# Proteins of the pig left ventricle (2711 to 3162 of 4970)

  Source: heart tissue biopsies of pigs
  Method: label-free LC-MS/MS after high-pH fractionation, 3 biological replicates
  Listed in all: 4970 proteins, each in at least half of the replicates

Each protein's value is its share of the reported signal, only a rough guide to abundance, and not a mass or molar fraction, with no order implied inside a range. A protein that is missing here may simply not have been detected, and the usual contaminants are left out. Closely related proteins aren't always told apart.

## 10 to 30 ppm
Gene name	Description
ABCB10	ATP-binding cassette, sub-family B (MDR/TAP), member 10
ABCC1	Uncharacterized protein
ABCF2	Uncharacterized protein
ACOT8	acyl-CoA thioesterase 8
ACOX1	peroxisomal acyl-coenzyme A oxidase 1
ADAR	adenosine deaminase, RNA-specific
AEBP1	Uncharacterized protein
AGPAT5	Sus scrofa 1-acylglycerol-3-phosphate O-acyltransferase 5 (lysophosphatidic acid acyltransferase, epsilon) (AGPAT5), mRNA.
AGPS	alkylglycerone phosphate synthase
AHCYL2	adenosylhomocysteinase-like 2
AKT2	Uncharacterized protein
ALDH16A1	aldehyde dehydrogenase 16 family, member A1
ANKMY2	Sus scrofa ankyrin repeat and MYND domain containing 2 (ANKMY2), mRNA.
ANKRD17	Sus scrofa ankyrin repeat domain 17 (ANKRD17), mRNA.
ANO6	anoctamin 6
ANP32E	acidic (leucine-rich) nuclear phosphoprotein 32 family, member E
AP1M1	adaptor-related protein complex 1, mu 1 subunit
ARGLU1	
ARHGAP10	Rho GTPase activating protein 10
ARHGAP18	Uncharacterized protein
ARHGEF12	Rho guanine nucleotide exchange factor (GEF) 12
ARHGEF17	Rho guanine nucleotide exchange factor (GEF) 17
ARMC10	Uncharacterized protein
ASAH1	N-acylsphingosine amidohydrolase (acid ceramidase) 1
ATG7	Sus scrofa ATG7 autophagy related 7 homolog (S. cerevisiae) (ATG7), mRNA.
BAT5	abhydrolase domain containing 16A
BHLHB9	basic helix-loop-helix domain containing, class B, 9
BNIP1	BCL2/adenovirus E1B 19kDa interacting protein 1
BNIP3	BCL2/adenovirus E1B 19kDa interacting protein 3
BORCS6	chromosome 17 open reading frame 59
C2	complement component 2
C9orf78	chromosome 9 open reading frame 78
CASP4	Caspase
CC2D1B	Uncharacterized protein
CCDC170	coiled-coil domain containing 170
CCDC47	coiled-coil domain containing 47
CCNH	Sus scrofa cyclin H (CCNH), mRNA.
CD2BP2	CD2 (cytoplasmic tail) binding protein 2
CD59	CD59 glycoprotein
CD5L	CD5 molecule-like
CDC42EP1	CDC42 effector protein (Rho GTPase binding) 1
CDKN2AIP	Uncharacterized protein
CFAP36	cilia and flagella associated protein 36
CFD	Complement factor D
CHCHD5	coiled-coil-helix-coiled-coil-helix domain containing 5
CHGB	Sus scrofa chromogranin B (secretogranin 1) (CHGB), mRNA.
CKS1B	flavin adenine dinucleotide synthetase 1
CLEC14A	C-type lectin domain family 14, member A
CNPY3	Protein canopy homolog 3
CNRIP1	cannabinoid receptor interacting protein 1
COL15A1	Uncharacterized protein
COL4A3BP	Uncharacterized protein
COL6A5	collagen, type VI, alpha 5
COMMD2	COMM domain containing 2
COMMD3	COMM domain containing 3
COX7A2L	cytochrome c oxidase subunit VIIa polypeptide 2 like
CPSF6	cleavage and polyadenylation specificity factor subunit 6
CRISP3	cysteine-rich secretory protein 3
CRYL1	Sus scrofa CRY protein (CRY), mRNA.
CSK	c-src tyrosine kinase
CSTF1	Sus scrofa cleavage stimulation factor, 3 pre-RNA, subunit 1, 50kDa (CSTF1), mRNA.
CTBP2	C-terminal binding protein 2
CTCF	Uncharacterized protein
CYB5R4	cytochrome b5 reductase 4
DAAM1	dishevelled associated activator of morphogenesis 1
DCAF11	
DCAF7	DDB1 and CUL4 associated factor 7
DDX18	DEAD (Asp-Glu-Ala-Asp) box polypeptide 18
DFNA5	deafness, autosomal dominant 5
DHX30	DEAH (Asp-Glu-Ala-His) box helicase 30
DIAPH2	diaphanous-related formin 2
DKK3	Sus scrofa dickkopf homolog 3 (Xenopus laevis) (DKK3), mRNA.
DMTN	dematin actin binding protein
DMXL1	Dmx-like 1
DNAJC7	DnaJ (Hsp40) homolog, subfamily C, member 7
DOCK9	dedicator of cytokinesis 9
DPP9	dipeptidyl-peptidase 9
DR1	down-regulator of transcription 1, TBP-binding (negative cofactor 2)
DRAP1	DR1-associated protein 1 (negative cofactor 2 alpha)
DUSP27	Uncharacterized protein
DYRK1A	Uncharacterized protein
EFTUD1	
EGFLAM	EGF-like, fibronectin type III and laminin G domains
EIF3M	eukaryotic translation initiation factor 3, subunit M
EIF4G3	
EMC1	ER membrane protein complex subunit 1
ENSSSCG00000000097	translocase of outer mitochondrial membrane 22 homolog (yeast)
ENSSSCG00000000369	within bgcn homolog (Drosophila)
ENSSSCG00000002482	Uncharacterized protein
ENSSSCG00000002876	ubiquitin-like modifier activating enzyme 2
ENSSSCG00000002953	Uncharacterized protein
ENSSSCG00000003475	SUZ RNA binding domain containing 1
ENSSSCG00000003655	
ENSSSCG00000004082	Uncharacterized protein
ENSSSCG00000004221	histidine triad nucleotide binding protein 3
ENSSSCG00000006246	coiled-coil-helix-coiled-coil-helix domain containing 7
ENSSSCG00000006558	ribosomal protein S27
ENSSSCG00000007550	cytochrome c oxidase assembly homolog 19 (S. cerevisiae)
ENSSSCG00000008057	N-acetylglucosamine-6-phosphate deacetylase
ENSSSCG00000008939	immunoglobulin J polypeptide, linker protein for immunoglobulin alpha and mu polypeptides
ENSSSCG00000010268	eukaryotic translation initiation factor 4E binding protein 2
ENSSSCG00000010793	dynactin 5 (p25)
ENSSSCG00000014032	NHP2 ribonucleoprotein
ENSSSCG00000015305	GTP-binding protein 10 (putative)
ENSSSCG00000016088	Uncharacterized protein
ENSSSCG00000016154	Uncharacterized protein
ENSSSCG00000016795	Uncharacterized protein
ENSSSCG00000017039	tetratricopeptide repeat domain 1
ENSSSCG00000017555	LUC7-like 3 (S. cerevisiae)
ENSSSCG00000020689	CEBPZ opposite strand
ENSSSCG00000020770	Uncharacterized protein
ENSSSCG00000020908	Uncharacterized protein
ENSSSCG00000021061	
ENSSSCG00000021128	heterogeneous nuclear ribonucleoprotein H2 (H)
ENSSSCG00000021236	
ENSSSCG00000021283	Uncharacterized protein
ENSSSCG00000021555	
ENSSSCG00000021723	Uncharacterized protein
ENSSSCG00000021848	Uncharacterized protein
ENSSSCG00000021854	
ENSSSCG00000022125	
ENSSSCG00000022612	Uncharacterized protein
ENSSSCG00000022848	Uncharacterized protein
ENSSSCG00000023205	
ENSSSCG00000023277	NADH dehydrogenase (ubiquinone) 1 alpha subcomplex, 1, 7.5kDa
ENSSSCG00000024011	Uncharacterized protein
ENSSSCG00000024691	
ENSSSCG00000024707	Uncharacterized protein
ENSSSCG00000024711	Uncharacterized protein
ENSSSCG00000024950	Uncharacterized protein
ENSSSCG00000025106	Uncharacterized protein
ENSSSCG00000025173	Sus scrofa transporter 2, ATP-binding cassette, sub-family B (MDR/TAP) (TAP2), mRNA.
ENSSSCG00000025256	Uncharacterized protein
ENSSSCG00000025392	Uncharacterized protein
ENSSSCG00000025528	Uncharacterized protein
ENSSSCG00000025584	laminin, alpha 3
ENSSSCG00000025731	alkB, alkylation repair homolog 3 (E. coli)
ENSSSCG00000025890	RAB9B, member RAS oncogene family
ENSSSCG00000025933	inosine triphosphatase (nucleoside triphosphate pyrophosphatase)
ENSSSCG00000025940	Uncharacterized protein
ENSSSCG00000025959	Uncharacterized protein
ENSSSCG00000026231	Uncharacterized protein
ENSSSCG00000026291	chromosome 9 open reading frame 64
ENSSSCG00000026419	Uncharacterized protein
ENSSSCG00000027150	Uncharacterized protein
ENSSSCG00000027283	Uncharacterized protein
ENSSSCG00000027341	Uncharacterized protein
ENSSSCG00000027374	chromosome 1 open reading frame 50
ENSSSCG00000027831	NOP10 ribonucleoprotein
ENSSSCG00000028102	toll interacting protein
ENSSSCG00000028580	small integral membrane protein 12
ENSSSCG00000028778	Glutamyl-tRNA(Gln) amidotransferase subunit A, mitochondrial
ENSSSCG00000028936	Coagulation factor XII
ENSSSCG00000029162	
ENSSSCG00000029166	Uncharacterized protein
ENSSSCG00000029346	Uncharacterized protein
ENSSSCG00000029424	Uncharacterized protein
ENSSSCG00000029514	Uncharacterized protein
ENSSSCG00000029531	Uncharacterized protein
ENSSSCG00000029618	Uncharacterized protein
ENSSSCG00000029638	Sulfurtransferase
ENSSSCG00000029695	Uncharacterized protein
ENSSSCG00000029751	Uncharacterized protein
ENSSSCG00000029956	Uncharacterized protein
ENSSSCG00000030012	olfactomedin-like 1
ENSSSCG00000030183	Golgi SNAP receptor complex member 2
ENSSSCG00000030478	mitochondrial ribosomal protein L42
ENSSSCG00000030525	Uncharacterized protein
ENSSSCG00000030731	
ENSSSCG00000030970	
ENSSSCP00000018697	septin 4
EPB42	erythrocyte membrane protein band 4.2
EPN3	Uncharacterized protein
EPS8	
ERMP1	endoplasmic reticulum metallopeptidase 1
EXOC5	exocyst complex component 5
EXOG	endo/exonuclease (5-3), endonuclease G-like
F12	Coagulation factor XII Coagulation factor XIIa heavy chain Coagulation factor XIIa light chain
FAF1	Uncharacterized protein
FAM210A	Uncharacterized protein
FAM50A	family with sequence similarity 50, member A
FCGRT	Sus scrofa Fc fragment of IgG, receptor, transporter, alpha (FCGRT), mRNA.
FEN1	flap structure-specific endonuclease 1
FMOD	Fibromodulin
FUBP3	far upstream element (FUSE) binding protein 3
FUCA2	fucosidase, alpha-L- 2, plasma
FYTTD1	forty-two-three domain containing 1
GBF1	golgi brefeldin A resistant guanine nucleotide exchange factor 1
GBP2	Sus scrofa guanylate binding protein 2, interferon-inducible (GBP2), mRNA.
GDE1	glycerophosphodiester phosphodiesterase 1
GGA3	golgi-associated, gamma adaptin ear containing, ARF binding protein 3
GHITM	growth hormone inducible transmembrane protein
GIT1	G protein-coupled receptor kinase interacting ArfGAP 1
GLYR1	glyoxylate reductase 1 homolog (Arabidopsis)
GMPPA	Uncharacterized protein
GMPR2	guanosine monophosphate reductase 2
GNA13	guanine nucleotide binding protein (G protein), alpha 13
GNAI1	guanine nucleotide binding protein (G protein), alpha inhibiting activity polypeptide 1
GNAQ	guanine nucleotide binding protein (G protein), q polypeptide
GNB5	guanine nucleotide binding protein (G protein), beta 5
GNG2	guanine nucleotide binding protein (G protein), gamma 2
GNL1	Sus scrofa guanine nucleotide binding protein-like 1 (GNL1), mRNA.
GOLGA1	Uncharacterized protein
GOPC	golgi-associated PDZ and coiled-coil motif containing
GPCPD1	glycerophosphocholine phosphodiesterase GDE1 homolog (S. cerevisiae)
GRAMD2B	
GRIPAP1	Uncharacterized protein
GSK3A	Uncharacterized protein
GSPT2	G1 to S phase transition 2
GTF2F2	Sus scrofa general transcription factor IIF, polypeptide 2, 30kDa (GTF2F2), mRNA.
GTF3C4	general transcription factor IIIC, polypeptide 4, 90kDa
GUSB	Sus scrofa glucuronidase, beta (GUSB), mRNA.
H2AFV	H2A histone family, member V
H2AFY	H2A histone family, member Y
HDAC6	histone deacetylase 6
HEBP1	Heme-binding protein 1
HEXB	Sus scrofa hexosaminidase B (beta polypeptide) (HEXB), mRNA.
HGFAC	HGF activator
HMGN4	high mobility group nucleosomal binding domain 4
HSPB8	heat shock 22kDa protein 8
HTATIP2	HIV-1 Tat interactive protein 2, 30kDa
IFI16	myeloid cell nuclear differentiation antigen
IFI44L	interferon-induced protein 44-like
IFIT1	interferon-induced protein with tetratricopeptide repeats 1
IGF1	Sus scrofa insulin-like growth factor 1 (somatomedin C) (IGF1), mRNA.
IGF2BP2	insulin-like growth factor 2 mRNA binding protein 2
IKBIP	IKBKB interacting protein
IKBKG	Sus scrofa inhibitor of kappa light polypeptide gene enhancer in B-cells, kinase gamma (IKBKG), mRNA.
IRGQ	immunity-related GTPase family, Q
JPT1	hematological and neurological expressed 1
KRT8	keratin 8
LAMTOR2	late endosomal/lysosomal adaptor, MAPK and MTOR activator 2
LEMD2	LEM domain containing 2
LPGAT1	lysophosphatidylglycerol acyltransferase 1
LSM7	LSM7 homolog, U6 small nuclear RNA associated (S. cerevisiae)
LYPLAL1	lysophospholipase-like 1
LYZ	lysozyme
MAP4K4	mitogen-activated protein kinase kinase kinase kinase 4
MAPK8IP3	mitogen-activated protein kinase 8 interacting protein 3
MCAT	malonyl CoA:ACP acyltransferase (mitochondrial)
MFAP2	microfibrillar-associated protein 2
MIGA2	family with sequence similarity 73, member B
MIPEP	Uncharacterized protein
MKRN2	makorin ring finger protein 2
MMRN2	Uncharacterized protein
MMS19	MMS19 nucleotide excision repair homolog (S. cerevisiae)
MOGS	Uncharacterized protein
MRM3	RNA methyltransferase like 1
MRPL55	Uncharacterized protein
MTCH1	mitochondrial carrier 1
MYH7B	myosin, heavy chain 7B, cardiac muscle, beta
MYH8	myosin, heavy chain 1, skeletal muscle, adult
MYO6	myosin VI
MYOF	Uncharacterized protein
MYZAP	myocardial zonula adherens protein
NARFL	nuclear prelamin A recognition factor-like
NCCRP1	non-specific cytotoxic cell receptor protein 1 homolog (zebrafish)
NCK1	NCK adaptor protein 1
NDRG1	N-myc downstream regulated 1
NDUFAF2	NADH dehydrogenase (ubiquinone) complex I, assembly factor 2
NFIA	Uncharacterized protein
NFIX	Nuclear factor 1
NIPBL	Nipped-B homolog (Drosophila)
NMRAL1	NmrA-like family domain containing 1
NOP56	Sus scrofa NOP56 ribonucleoprotein homolog (yeast) (NOP56), mRNA.
NOVA2	neuro-oncological ventral antigen 2
NPPA	natriuretic peptide A
NTPCR	nucleoside-triphosphatase, cancer-related
NUBP1	
NUBPL	Uncharacterized protein
NUDT21	Uncharacterized protein
NUP133	nucleoporin 133kDa
OTUD7B	OTU deubiquitinase 7B
OXNAD1	oxidoreductase NAD-binding domain containing 1
PARP14	poly (ADP-ribose) polymerase family, member 14
PCBD2	pterin-4 alpha-carbinolamine dehydratase/dimerization cofactor of hepatocyte nuclear factor 1 alpha (TCF1) 2
PDCD4	programmed cell death 4 (neoplastic transformation inhibitor)
PDS5B	Uncharacterized protein
PELO	pelota homolog (Drosophila)
PEX14	peroxisomal biogenesis factor 14
PHGDH	D-3-phosphoglycerate dehydrogenase
PI4KA	phosphatidylinositol 4-kinase, catalytic, alpha
PIK3R1	Uncharacterized protein
PIN4	protein (peptidylprolyl cis/trans isomerase) NIMA-interacting, 4 (parvulin)
PKR	eukaryotic translation initiation factor 2-alpha kinase 2
PLCB4	phospholipase C, beta 4
PLCG1	phospholipase C, gamma 1
PLEKHO2	pleckstrin homology domain containing, family O member 2
PNP	purine nucleoside phosphorylase
PNPLA6	patatin-like phospholipase domain containing 6
POFUT2	Uncharacterized protein
POLDIP3	polymerase (DNA-directed), delta interacting protein 3
POPDC2	popeye domain containing 2
PPCS	phosphopantothenoylcysteine synthetase
PPP1CC	protein phosphatase 1, catalytic subunit, gamma isozyme
PPP2R5E	Uncharacterized protein
PPP6R2	protein phosphatase 6, regulatory subunit 2
PRCP	prolylcarboxypeptidase (angiotensinase C)
PRKAA1	Sus scrofa protein kinase, AMP-activated, alpha 1 catalytic subunit (PRKAA1), mRNA.
PRKAB1	Sus scrofa protein kinase, AMP-activated, beta 1 non-catalytic subunit (PRKAB1), mRNA.
PRMT1	protein arginine methyltransferase 1
PRPF3	
PRPS2	phosphoribosyl pyrophosphate synthetase 2
PSME3	Sus scrofa proteasome (prosome, macropain) activator subunit 3 (PA28 gamma
PSME4	proteasome (prosome, macropain) activator subunit 4
PSMG1	proteasome (prosome, macropain) assembly chaperone 1
PSPH	Sus scrofa phosphoserine phosphatase (PSPH), mRNA.
PTER	Sus scrofa phosphotriesterase related (PTER), mRNA.
PTPN1	Sus scrofa protein tyrosine phosphatase, non-receptor type 1 (PTPN1), mRNA.
PTPN21	protein tyrosine phosphatase, non-receptor type 21
PTPN6	Tyrosine-protein phosphatase non-receptor type 6
PTPRC	protein tyrosine phosphatase, receptor type, C
RAB35	RAB35, member RAS oncogene family
RAB3A	Sus scrofa RAB3A, member RAS oncogene family (RAB3A), mRNA.
RAB5A	RAB5A, member RAS oncogene family
RABEP2	rabaptin, RAB GTPase binding effector protein 2
RAD21	Uncharacterized protein
RANBP3	RAN binding protein 3
RAPH1	Ras association (RalGDS/AF-6) and pleckstrin homology domains 1
RASA1	RAS p21 protein activator (GTPase activating protein) 1
RB1CC1	RB1-inducible coiled-coil 1
RBFOX2	RNA binding protein, fox-1 homolog (C. elegans) 2
RBM15	RNA binding motif protein 15
RBM25	RNA binding motif protein 25
RBM26	RNA binding motif protein 26
RBM3	Sus scrofa RNA binding motif (RNP1, RRM) protein 3 (RBM3), mRNA.
RFTN1	Uncharacterized protein
RING1	Sus scrofa ring finger protein 1 (RING1), mRNA.
RNF31	Uncharacterized protein
RNMT	RNA (guanine-7-) methyltransferase
ROMO1	reactive oxygen species modulator 1
RPA1	
RPA2	replication protein A2, 32kDa
RPAP3	RNA polymerase II associated protein 3
RPN2	Sus scrofa ribophorin II (RPN2), mRNA.
RRAGC	
RTF1	Rtf1, Paf1/RNA polymerase II complex component, homolog (S. cerevisiae)
SACM1L	Uncharacterized protein
SAFB2	scaffold attachment factor B2
SAMD4A	sterile alpha motif domain containing 4A
SDCBP	syndecan binding protein (syntenin)
SEC24D	Uncharacterized protein
SEC31B	SEC31 homolog B (S. cerevisiae)
SEC62	SEC62 homolog (S. cerevisiae)
SEMA3C	sema domain, immunoglobulin domain (Ig), short basic domain, secreted, (semaphorin) 3C
SEPHS2	selenophosphate synthetase 2
SEPW1	selenoprotein W, 1
SERAC1	Uncharacterized protein
SH3PXD2B	SH3 and PX domains 2B
SIN3A	SIN3 transcription regulator family member A
SKIV2L2	superkiller viralicidic activity 2-like 2 (S. cerevisiae)
SLC20A2	solute carrier family 20 (phosphate transporter), member 2
SLC44A2	Choline transporter-like protein 2
SLC5A10	
SLC9A3R1	Sus scrofa solute carrier family 9 (sodium/hydrogen exchanger), member 3 regulator 1 (SLC9A3R1), mRNA.
SMAD4	Mothers against decapentaplegic homolog 4
SMCHD1	Uncharacterized protein
SMU1	smu-1 suppressor of mec-8 and unc-52 homolog (C. elegans)
SNRPC	small nuclear ribonucleoprotein polypeptide C
SNW1	SNW domain containing 1
SNX32	sorting nexin 32
SPARC	SPARC precursor
SPATA20	Sus scrofa spermatogenesis associated 20 (SPATA20), mRNA.
SPON1	spondin 1, extracellular matrix protein
SRSF10	serine/arginine-rich splicing factor 10
SRSF11	Sus scrofa serine/arginine-rich splicing factor 11 (SRSF11), mRNA.
Ssc.11914	
SSC.79080	Uncharacterized protein
SSPN	sarcospan
SSR4	signal sequence receptor, delta
STAMBP	STAM binding protein
STAU2	staufen double-stranded RNA binding protein 2
STK24	serine/threonine kinase 24
STT3B	STT3B, subunit of the oligosaccharyltransferase complex (catalytic)
SUPT6H	
TAB1	TGF-beta activated kinase 1/MAP3K7 binding protein 1
TAF15	Uncharacterized protein
TAPT1	transmembrane anterior posterior transformation 1
TARSL2	threonyl-tRNA synthetase-like 2
TBC1D10B	TBC1 domain family, member 10B
TBC1D15	TBC1 domain family, member 15
TBL2	transducin (beta)-like 2
TFB1M	transcription factor B1, mitochondrial
TFEB	transcription factor EB
TIMM29	chromosome 19 open reading frame 52
TMCO1	Sus scrofa transmembrane and coiled-coil domains 1 (TMCO1), mRNA.
TMEM143	transmembrane protein 143
TNIK	TRAF2 and NCK interacting kinase
TOMM20	translocase of outer mitochondrial membrane 20 homolog (yeast)
TOR1A	Sus scrofa torsin family 1, member A (torsin A) (TOR1A), mRNA.
TP53RK	TP53 regulating kinase
TPRKB	Sus scrofa TP53RK binding protein (TPRKB), mRNA.
TRAF6	Sus scrofa TNF receptor-associated factor 6 (TRAF6), mRNA.
TRIM21	tripartite motif containing 21
TRIP11	thyroid hormone receptor interactor 11
TRIP12	Uncharacterized protein
TRIR	chromosome 19 open reading frame 43
TRMT10C	tRNA methyltransferase 10 homolog C (S. cerevisiae)
TSC22D1	Uncharacterized protein
TSC22D2	TSC22 domain family, member 2
TSC22D4	Uncharacterized protein
TSNAX	
U2SURP	U2 snRNP-associated SURP domain containing
UBE2V2	ubiquitin-conjugating enzyme E2 variant 2
UBL5	Sus scrofa ubiquitin-like 5 (UBL5), mRNA.
UBQLN4	ubiquilin 4
UBR1	ubiquitin protein ligase E3 component n-recognin 1
UFM1	Uncharacterized protein
USP10	Uncharacterized protein
USP13	ubiquitin specific peptidase 13 (isopeptidase T-3)
USP24	ubiquitin specific peptidase 24
USP25	ubiquitin specific peptidase 25
USP39	Uncharacterized protein
VCAM1	vascular cell adhesion molecule 1
VPS16	vacuolar protein sorting 16 homolog (S. cerevisiae)
VPS37A	Uncharacterized protein
VPS37B	vacuolar protein sorting 37 homolog B (S. cerevisiae)
VPS37C	vacuolar protein sorting 37 homolog C (S. cerevisiae)
VWA1	von Willebrand factor A domain containing 1
VWF	von Willebrand factor
WASHC1	
WASHC5	
WDR61	WD repeat domain 61
XIAP	Sus scrofa X-linked inhibitor of apoptosis (XIAP), mRNA.
XRN2	5-3 exoribonuclease 2
YLPM1	Uncharacterized protein
ZC3HAV1	Sus scrofa zinc finger CCCH-type, antiviral 1 (ZC3HAV1), mRNA.
ZFYVE16	Uncharacterized protein
ZFYVE19	zinc finger, FYVE domain containing 19
ZFYVE26	zinc finger, FYVE domain containing 26
ZRANB2	Sus scrofa zinc finger protein 265 (LOC733651), mRNA.
ZW10	zw10 kinetochore protein

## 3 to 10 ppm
Gene	Protein name
ASPH	Uncharacterized protein
CRBN	cereblon
ENSSSCG00000021729	tumor susceptibility 101
ENSSSCG00000028058	coiled-coil domain containing 69
ENSSSCG00000029481	complexin 1
ENSSSCG00000029900	dystrophia myotonica-protein kinase
FKBP10	FK506 binding protein 10, 65 kDa
ITGAL	Sus scrofa integrin, alpha L (antigen CD11A (p180), lymphocyte function-associated antigen 1
NUP210	nucleoporin 210kDa
P3H1	leucine proline-enriched proteoglycan (leprecan) 1
PPP1R8	protein phosphatase 1, regulatory subunit 8
PRKCA	protein kinase C, alpha
RANGRF	RAN guanine nucleotide release factor
RETN	Sus scrofa resistin (RETN), mRNA.
RWDD1	RWD domain containing 1
TMX2	
TPK1	thiamin pyrophosphokinase 1
TRAPPC5	trafficking protein particle complex 5
UCHL1	Ubiquitin carboxyl-terminal hydrolase isozyme L1
ZFYVE20	Uncharacterized protein